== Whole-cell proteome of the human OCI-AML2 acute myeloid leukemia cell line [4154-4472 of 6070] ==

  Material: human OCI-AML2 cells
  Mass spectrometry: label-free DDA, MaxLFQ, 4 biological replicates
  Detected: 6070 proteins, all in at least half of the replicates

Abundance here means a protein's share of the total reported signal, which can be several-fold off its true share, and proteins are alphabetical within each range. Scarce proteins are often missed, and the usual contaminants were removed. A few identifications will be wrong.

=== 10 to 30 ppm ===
gene name	protein id	description
ABCC4	O15439	ATP-binding cassette sub-family C member 4
ABHD17B	Q5VST6	Alpha/beta hydrolase domain-containing protein 17B
ACADS	P16219	Short-chain specific acyl-CoA dehydrogenase, mitochondrial
ACOX3	O15254	Peroxisomal acyl-coenzyme A oxidase 3
AFG1L	Q8WV93	AFG1-like ATPase
AFTPH	Q6ULP2	Aftiphilin
AGAP2	Q99490	Arf-GAP with GTPase, ANK repeat and PH domain-containing protein 2
AGT	P01019	Angiotensinogen
AKAP13	Q12802	A-kinase anchor protein 13
ALAS1	P13196	5-aminolevulinate synthase, non-specific, mitochondrial
ANAPC4	Q9UJX5	Anaphase-promoting complex subunit 4
ANKMY2	Q8IV38	Ankyrin repeat and MYND domain-containing protein 2
ANKRD13A	Q8IZ07	Ankyrin repeat domain-containing protein 13A
ANKZF1	Q9H8Y5	tRNA endonuclease ANKZF1
AP1S2	P56377	AP-1 complex subunit sigma-2
APOE	P02649	Apolipoprotein E
ARL6IP6	Q8N6S5	ADP-ribosylation factor-like protein 6-interacting protein 6
ARL8A	Q96BM9	ADP-ribosylation factor-like protein 8A
ASRGL1	Q7L266	Isoaspartyl peptidase/L-asparaginase
ATAD2B	Q9ULI0	ATPase family AAA domain-containing protein 2B
ATE1	O95260	Arginyl-tRNA--protein transferase 1
ATG13	O75143	Autophagy-related protein 13
ATG5	Q9H1Y0	Autophagy protein 5
ATP11B	Q9Y2G3	Phospholipid-transporting ATPase IF
ATP2B1	P20020	Plasma membrane calcium-transporting ATPase 1
ATP6AP1	Q15904	V-type proton ATPase subunit S1
ATRN	O75882	Attractin
ATXN3	P54252	Ataxin-3
BAZ2A	Q9UIF9	Bromodomain adjacent to zinc finger domain protein 2A
BLOC1S3	Q6QNY0	Biogenesis of lysosome-related organelles complex 1 subunit 3
BLOC1S5	Q8TDH9	Biogenesis of lysosome-related organelles complex 1 subunit 5
BLTP3A	Q6BDS2	Bridge-like lipid transfer protein family member 3A
BRD7	Q9NPI1	Bromodomain-containing protein 7
C12orf57	Q99622	Protein C10
C5orf22	Q49AR2	UPF0489 protein C5orf22
CAAP1	Q9H8G2	Caspase activity and apoptosis inhibitor 1
CAMSAP1	Q5T5Y3	Calmodulin-regulated spectrin-associated protein 1
CBLL1	Q75N03	E3 ubiquitin-protein ligase Hakai
CCM2	Q9BSQ5	Cerebral cavernous malformations 2 protein
CD151	P48509	CD151 antigen
CD300A	Q9UGN4	CMRF35-like molecule 8
CD46	P15529	Membrane cofactor protein
CDAN1	Q8IWY9	Codanin-1
CDC34	P49427	Ubiquitin-conjugating enzyme E2 R1
CDCA8	Q53HL2	Borealin
CDK8	P49336	Cyclin-dependent kinase 8
CDKAL1	Q5VV42	Threonylcarbamoyladenosine tRNA methylthiotransferase
CEBPG	P53567	CCAAT/enhancer-binding protein gamma
CETN2	P41208	Centrin-2
CFAP298	P57076	Cilia- and flagella-associated protein 298
CHMP3	Q9Y3E7	Charged multivesicular body protein 3
CIAO2A	Q9H5X1	Cytosolic iron-sulfur assembly component 2A
CLP1	Q92989	Polyribonucleotide 5'-hydroxyl-kinase Clp1
CMC1	Q7Z7K0	COX assembly mitochondrial protein homolog
CNOT7	Q9UIV1	CCR4-NOT transcription complex subunit 7
COG1	Q8WTW3	Conserved oligomeric Golgi complex subunit 1
COMMD1	Q8N668	COMM domain-containing protein 1
COQ3	Q9NZJ6	Ubiquinone biosynthesis O-methyltransferase, mitochondrial
CTPS2	Q9NRF8	CTP synthase 2
CUEDC2	Q9H467	CUE domain-containing protein 2
CWC25	Q9NXE8	Pre-mRNA-splicing factor CWC25 homolog
DAXX	Q9UER7	Death domain-associated protein 6
DCP1B	Q8IZD4	mRNA-decapping enzyme 1B
DCP2	Q8IU60	m7GpppN-mRNA hydrolase
DDA1	Q9BW61	DET1- and DDB1-associated protein 1
DEFB1	P60022	Beta-defensin 1
DENND10/DENND10P1	Q8TCE6	DENN domain-containing protein 10
DGCR8	Q8WYQ5	Microprocessor complex subunit DGCR8
DNAJA4	Q8WW22	DnaJ homolog subfamily A member 4
DOCK5	Q9H7D0	Dedicator of cytokinesis protein 5
DPH2	Q9BQC3	2-(3-amino-3-carboxypropyl)histidine synthase subunit 2
DPH5	Q9H2P9	Diphthine methyl ester synthase
DTNA	Q9Y4J8	Dystrobrevin alpha
ECSIT	Q9BQ95	Evolutionarily conserved signaling intermediate in Toll pathway, mitochondrial
EHBP1L1	Q8N3D4	EH domain-binding protein 1-like protein 1
EIF4ENIF1	Q9NRA8	Eukaryotic translation initiation factor 4E transporter
ELL	P55199	RNA polymerase II elongation factor ELL
EP300	Q09472	Histone acetyltransferase p300
ERAL1	O75616	GTPase Era, mitochondrial
ERCC3	P19447	General transcription and DNA repair factor IIH helicase/translocase subunit XPB
ERCC6L	Q2NKX8	DNA excision repair protein ERCC-6-like
ERGIC1	Q969X5	Endoplasmic reticulum-Golgi intermediate compartment protein 1
EXOC6	Q8TAG9	Exocyst complex component 6
FAM20B	O75063	Glycosaminoglycan xylosylkinase
FASTKD1	Q53R41	FAST kinase domain-containing protein 1, mitochondrial
FBXL6	Q8N531	F-box/LRR-repeat protein 6
FBXO6	Q9NRD1	F-box only protein 6
FBXO7	Q9Y3I1	F-box only protein 7
FGR	P09769	Tyrosine-protein kinase Fgr
FHIP2A	Q5W0V3	FHF complex subunit HOOK interacting protein 2A
FLVCR1	Q9Y5Y0	Choline/ethanolamine transporter FLVCR1
FN3KRP	Q9HA64	Ketosamine-3-kinase
FNBP4	Q8N3X1	Formin-binding protein 4
FNDC3A	Q9Y2H6	Fibronectin type-III domain-containing protein 3A
FOXJ3	Q9UPW0	Forkhead box protein J3
FOXK2	Q01167	Forkhead box protein K2
FSAF1	Q8NDD1	40S small subunit processome assembly factor 1
FTH1	P02794	Ferritin heavy chain
GABARAP	O95166	Gamma-aminobutyric acid receptor-associated protein
GALT	P07902	Galactose-1-phosphate uridylyltransferase
GEMIN6	Q8WXD5	Gem-associated protein 6
GINS1	Q14691	DNA replication complex GINS protein PSF1
GLE1	Q53GS7	mRNA export factor GLE1
GMEB1	Q9Y692	Glucocorticoid modulatory element-binding protein 1
GOLGA4	Q13439	Golgin subfamily A member 4
GOLM2	Q6P4E1	Protein GOLM2
GOLPH3L	Q9H4A5	Golgi phosphoprotein 3-like
GPAT4	Q86UL3	Glycerol-3-phosphate acyltransferase 4
HAUS1	Q96CS2	HAUS augmin-like complex subunit 1
HDAC6	Q9UBN7	Protein deacetylase HDAC6
HS1BP3	Q53T59	HCLS1-binding protein 3
HSPA13	P48723	Heat shock 70 kDa protein 13
ICAM3	P32942	Intercellular adhesion molecule 3
IGF2BP2	Q9Y6M1	Insulin-like growth factor 2 mRNA-binding protein 2
INIP	Q9NRY2	SOSS complex subunit C
INTS12	Q96CB8	Integrator complex subunit 12
IPCEF1	Q8WWN9	Interactor protein for cytohesin exchange factors 1
IRAG2	Q12912	Inositol 1,4,5-triphosphate receptor associated 2
ISCA2	Q86U28	Iron-sulfur cluster assembly 2 homolog, mitochondrial
ITGB7	P26010	Integrin beta-7
JUNB	P17275	Transcription factor JunB
JUND	P17535	Transcription factor JunD
KATNA1	O75449	Katanin p60 ATPase-containing subunit A1
KDELR1	P24390	ER lumen protein-retaining receptor 1
KIF21A	Q7Z4S6	Kinesin-like protein KIF21A
KLHL6	Q8WZ60	Kelch-like protein 6
LAMC1	P11047	Laminin subunit gamma-1
LIPA	P38571	Lysosomal acid lipase/cholesteryl ester hydrolase
LLPH	Q9BRT6	Protein LLP homolog
LPCAT4	Q643R3	Lysophospholipid acyltransferase LPCAT4
LRRC57	Q8N9N7	Leucine-rich repeat-containing protein 57
LRRC8D	Q7L1W4	Volume-regulated anion channel subunit LRRC8D
MAP2K7	O14733	Dual specificity mitogen-activated protein kinase kinase 7
MAP4K2	Q12851	Mitogen-activated protein kinase kinase kinase kinase 2
MARCHF5	Q9NX47	E3 ubiquitin-protein ligase MARCHF5
MBD1	Q9UIS9	Methyl-CpG-binding domain protein 1
MBD4	O95243	Methyl-CpG-binding domain protein 4
MBLAC2	Q68D91	Acyl-coenzyme A thioesterase MBLAC2
MEAF6	Q9HAF1	Chromatin modification-related protein MEAF6
MED15	Q96RN5	Mediator of RNA polymerase II transcription subunit 15
MED25	Q71SY5	Mediator of RNA polymerase II transcription subunit 25
MED29	Q9NX70	Mediator of RNA polymerase II transcription subunit 29
MED8	Q96G25	Mediator of RNA polymerase II transcription subunit 8
MELTF	P08582	Melanotransferrin
MGA	Q8IWI9	MAX gene-associated protein
MGME1	Q9BQP7	Mitochondrial genome maintenance exonuclease 1
Mgu	P10746	Uroporphyrinogen-III synthase
MID1IP1	Q9NPA3	Mid1-interacting protein 1
MIOS	Q9NXC5	GATOR2 complex protein MIOS
MIS18A	Q9NYP9	Protein Mis18-alpha
MKRN2	Q9H000	E3 ubiquitin-protein ligase makorin-2
MLST8	Q9BVC4	Target of rapamycin complex subunit LST8
MMP14	P50281	Matrix metalloproteinase-14
MNAT1	P51948	CDK-activating kinase assembly factor MAT1
MOB3A	Q96BX8	MOB kinase activator 3A
MOSPD2	Q8NHP6	Motile sperm domain-containing protein 2
MRFAP1	Q9Y605	MORF4 family-associated protein 1
MRPL33	O75394	Large ribosomal subunit protein bL33m
MRPL54	Q6P161	Large ribosomal subunit protein mL54
MT-ND5	P03915	NADH-ubiquinone oxidoreductase chain 5
MTCH1	Q9NZJ7	Mitochondrial carrier homolog 1
MTIF3	Q9H2K0	Translation initiation factor IF-3, mitochondrial
MTMR12	Q9C0I1	Myotubularin-related protein 12
NAA20	P61599	N-alpha-acetyltransferase 20
NACC1	Q96RE7	Nucleus accumbens-associated protein 1
NAF1	Q96HR8	H/ACA ribonucleoprotein complex non-core subunit NAF1
NCAPH2	Q6IBW4	Condensin-2 complex subunit H2
NCK1	P16333	SH2/SH3 adapter protein NCK1
NCOA2	Q15596	Nuclear receptor coactivator 2
NFATC2	Q13469	Nuclear factor of activated T-cells, cytoplasmic 2
NFATC2IP	Q8NCF5	NFATC2-interacting protein
NFKBIE	O00221	NF-kappa-B inhibitor epsilon
NFRKB	Q6P4R8	Nuclear factor related to kappa-B-binding protein
NKAP	Q8N5F7	NF-kappa-B-activating protein
NKTR	P30414	NK-tumor recognition protein
NOA1	Q8NC60	Nitric oxide-associated protein 1
NSL1	Q96IY1	Kinetochore-associated protein NSL1 homolog
NSMCE3	Q96MG7	Non-structural maintenance of chromosomes element 3 homolog
NT5C3A	Q9H0P0	Cytosolic 5'-nucleotidase 3A
NUDT12	Q9BQG2	NAD-capped RNA hydrolase NUDT12
NUDT15	Q9NV35	Nucleotide triphosphate diphosphatase NUDT15
NXT2	Q9NPJ8	NTF2-related export protein 2
OPA3	Q9H6K4	Optic atrophy 3 protein
ORC1	Q13415	Origin recognition complex subunit 1
ORC5	O43913	Origin recognition complex subunit 5
ORMDL1	Q9P0S3	ORM1-like protein 1
OSBPL5	Q9H0X9	Oxysterol-binding protein-related protein 5
PANK4	Q9NVE7	4'-phosphopantetheine phosphatase
PARL	Q9H300	Presenilin-associated rhomboid-like protein, mitochondrial
PARP4	Q9UKK3	Protein mono-ADP-ribosyltransferase PARP4
PASK	Q96RG2	PAS domain-containing serine/threonine-protein kinase
PBXIP1	Q96AQ6	Pre-B-cell leukemia transcription factor-interacting protein 1
PCIF1	Q9H4Z3	mRNA (2'-O-methyladenosine-N(6)-)-methyltransferase
PDCD2L	Q9BRP1	Programmed cell death protein 2-like
PEX11B	O96011	Peroxisomal membrane protein 11B
PHF10	Q8WUB8	PHD finger protein 10
PHF8	Q9UPP1	Histone lysine demethylase PHF8
PHKG2	P15735	Phosphorylase b kinase gamma catalytic chain, liver/testis isoform
PI4K2A	Q9BTU6	Phosphatidylinositol 4-kinase type 2-alpha
PIK3C2A	O00443	Phosphatidylinositol 4-phosphate 3-kinase C2 domain-containing subunit alpha
PIK3CB	P42338	Phosphatidylinositol 4,5-bisphosphate 3-kinase catalytic subunit beta isoform
PIP4K2B	P78356	Phosphatidylinositol 5-phosphate 4-kinase type-2 beta
PIP5K1A	Q99755	Phosphatidylinositol 4-phosphate 5-kinase type-1 alpha
PITPNC1	Q9UKF7	Cytoplasmic phosphatidylinositol transfer protein 1
PLEKHF2	Q9H8W4	Pleckstrin homology domain-containing family F member 2
PMF1	Q6P1K2	Polyamine-modulated factor 1
POGLUT3	Q7Z4H8	Protein O-glucosyltransferase 3
POLR2M	Q6EEV4	DNA-directed RNA polymerase II subunit GRINL1A, isoforms 4/5
PON2	G3XAK4	Paraoxonase
PPP1R12C	Q9BZL4	Protein phosphatase 1 regulatory subunit 12C
PREPL	Q4J6C6	Prolyl endopeptidase-like
PRKAB1	Q9Y478	5'-AMP-activated protein kinase subunit beta-1
PTEN	P60484	Phosphatidylinositol 3,4,5-trisphosphate 3-phosphatase and dual-specificity protein phosphatase PTEN
PURB	Q96QR8	Transcriptional regulator protein Pur-beta
Q6ZSR9	Q6ZSR9	Uncharacterized protein FLJ45252
QPCTL	Q9NXS2	Glutaminyl-peptide cyclotransferase-like protein
QRSL1	Q9H0R6	Glutamyl-tRNA(Gln) amidotransferase subunit A, mitochondrial
RAB31	Q13636	Ras-related protein Rab-31
RABEPK	Q7Z6M1	Rab9 effector protein with kelch motifs
RABGEF1	Q9UJ41	Rab5 GDP/GTP exchange factor
RABL3	Q5HYI8	Rab-like protein 3
RALGAPA2	Q2PPJ7	Ral GTPase-activating protein subunit alpha-2
RANBP6	O60518	Ran-binding protein 6
RBM38/RBM24	Q9H0Z9	RNA-binding protein 38
RBMS1	P29558	RNA-binding motif, single-stranded-interacting protein 1
RECQL4	O94761	ATP-dependent DNA helicase Q4
RFK	Q969G6	Riboflavin kinase
RIN3	Q8TB24	Ras and Rab interactor 3
RMDN3	Q96TC7	Regulator of microtubule dynamics protein 3
RPL26L1	Q9UNX3	Ribosomal protein uL24-like
RPP38	P78345	Ribonuclease P protein subunit p38
RPP40	O75818	Ribonuclease P protein subunit p40
RRAGC	Q9HB90	Ras-related GTP-binding protein C
RWDD1	Q9H446	RWD domain-containing protein 1
SCFD2	Q8WU76	Sec1 family domain-containing protein 2
SDHAF4	Q5VUM1	Succinate dehydrogenase assembly factor 4, mitochondrial
SENP3	Q9H4L4	Sentrin-specific protease 3
SERINC1	Q9NRX5	Serine incorporator 1
SETMAR	Q53H47	Histone-lysine N-methyltransferase SETMAR
SFXN4	Q6P4A7	Sideroflexin-4
SHPK	Q9UHJ6	Sedoheptulokinase
SLC12A2	P55011	Solute carrier family 12 member 2
SLC12A6	Q9UHW9	Solute carrier family 12 member 6
SLC25A20	O43772	Mitochondrial carnitine/acylcarnitine carrier protein
SLC38A2	Q96QD8	Sodium-coupled neutral amino acid symporter 2
SLC39A10	Q9ULF5	Zinc transporter ZIP10
SLC39A14	Q15043	Metal cation symporter ZIP14
SLC4A7	Q9Y6M7	Sodium bicarbonate cotransporter 3
SMARCAL1	Q9NZC9	SWI/SNF-related matrix-associated actin-dependent regulator of chromatin subfamily A-like protein 1
SMG1	Q96Q15	Serine/threonine-protein kinase SMG1
SMG8	Q8ND04	Nonsense-mediated mRNA decay factor SMG8
SMG9	Q9H0W8	Nonsense-mediated mRNA decay factor SMG9
SMYD3	Q9H7B4	Histone-lysine N-methyltransferase SMYD3
SNIP1	Q8TAD8	Smad nuclear-interacting protein 1
SNX9	Q9Y5X1	Sorting nexin-9
SRPK2	P78362	SRSF protein kinase 2
SSNA1	O43805	Microtubule nucleation factor SSNA1
STAM2	O75886	Signal transducing adapter molecule 2
STRN3	Q13033	Striatin-3
STXBP5	Q5T5C0	Syntaxin-binding protein 5
SYTL1	Q8IYJ3	Synaptotagmin-like protein 1
TAF5	Q15542	Transcription initiation factor TFIID subunit 5
TAF9	Q16594	Transcription initiation factor TFIID subunit 9
TBC1D2	Q9BYX2	TBC1 domain family member 2A
TBC1D2B	Q9UPU7	TBC1 domain family member 2B
TBC1D31	Q96DN5	TBC1 domain family member 31
TFAP4	Q01664	Transcription factor AP-4
TIMM29	Q9BSF4	Mitochondrial import inner membrane translocase subunit Tim29
TJAP1	Q5JTD0	Tight junction-associated protein 1
TMED1	Q13445	Transmembrane emp24 domain-containing protein 1
TMEM11	P17152	Transmembrane protein 11, mitochondrial
TMEM126A	Q9H061	Transmembrane protein 126A
TMEM209	Q96SK2	Transmembrane protein 209
TMEM38B	Q9NVV0	Trimeric intracellular cation channel type B
TMEM63A	O94886	Mechanosensitive cation channel TMEM63A
TMEM70	Q9BUB7	Transmembrane protein 70, mitochondrial
TNIP1	Q15025	TNFAIP3-interacting protein 1
TRABD	Q9H4I3	TraB domain-containing protein
TRAPPC10	P48553	Trafficking protein particle complex subunit 10
TRAPPC9	Q96Q05	Trafficking protein particle complex subunit 9
TRIM26	Q12899	Tripartite motif-containing protein 26
TRIM38	O00635	E3 ubiquitin-protein ligase TRIM38
TRIM5	Q9C035	Tripartite motif-containing protein 5
TRIM59	Q8IWR1	Tripartite motif-containing protein 59
TRMT61B	Q9BVS5	tRNA (adenine(58)-N(1))-methyltransferase, mitochondrial
TRPV2	Q9Y5S1	Transient receptor potential cation channel subfamily V member 2
TTC19	Q6DKK2	Tetratricopeptide repeat protein 19, mitochondrial
TTC5	Q8N0Z6	Tetratricopeptide repeat protein 5
TTI2	Q6NXR4	TELO2-interacting protein 2
TUBA8	Q9NY65	Tubulin alpha-8 chain
TUBGCP6	Q96RT7	Gamma-tubulin complex component 6
TXNL4A	P83876	Thioredoxin-like protein 4A
UBE2L6	O14933	Ubiquitin/ISG15-conjugating enzyme E2 L6
UBE2R2	Q712K3	Ubiquitin-conjugating enzyme E2 R2
UBXN6	Q9BZV1	UBX domain-containing protein 6
UQCC1	Q9NVA1	Ubiquinol-cytochrome c reductase complex assembly factor 1
UQCC2	Q9BRT2	Ubiquinol-cytochrome c reductase complex assembly factor 2
URI1	O94763	Unconventional prefoldin RPB5 interactor 1
URM1	Q9BTM9	Ubiquitin-related modifier 1
USP16	Q9Y5T5	Ubiquitin carboxyl-terminal hydrolase 16
USP22	Q9UPT9	Ubiquitin carboxyl-terminal hydrolase 22
VLDLR	P98155	Very low-density lipoprotein receptor
VPS37A	Q8NEZ2	Vacuolar protein sorting-associated protein 37A
VPS39	Q96JC1	Vam6/Vps39-like protein
VPS72	Q15906	Vacuolar protein sorting-associated protein 72 homolog
WDR4	P57081	tRNA (guanine-N(7)-)-methyltransferase non-catalytic subunit WDR4
WWP2	O00308	NEDD4-like E3 ubiquitin-protein ligase WWP2
XXYLT1	Q8NBI6	Xyloside xylosyltransferase 1
YES1	P07947	Tyrosine-protein kinase Yes
ZDHHC5	Q9C0B5	Palmitoyltransferase ZDHHC5
ZFAND6	Q6FIF0	AN1-type zinc finger protein 6
ZHX2	Q9Y6X8	Zinc fingers and homeoboxes protein 2
ZNF106	Q9H2Y7	Zinc finger protein 106
ZNF146	Q15072	Zinc finger protein OZF
ZNF280C	Q8ND82	Zinc finger protein 280C
ZNF384	Q8TF68	Zinc finger protein 384
ZNF428	Q96B54	Zinc finger protein 428
ZNHIT2	Q9UHR6	Zinc finger HIT domain-containing protein 2
ZWINT	O95229	Outer kinetochore KNL1 complex subunit ZWINT